# APOA1BP NAD(P)H-hydrate epimerase in Oryctolagus cuniculus

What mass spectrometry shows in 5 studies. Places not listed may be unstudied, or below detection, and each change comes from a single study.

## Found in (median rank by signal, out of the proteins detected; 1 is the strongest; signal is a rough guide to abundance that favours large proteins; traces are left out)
* seminal plasma [rank 200 of 460 (1 study)]
* liver (Oryctolagus cuniculus with Rabbit haemorrhagic disease virus) [rank 440 of 1200 (1 study)]
* heart left ventricle [rank 1100 of 4300 (1 study)]
* liver [rank 520 of 800 (3 studies, 520 to 530)]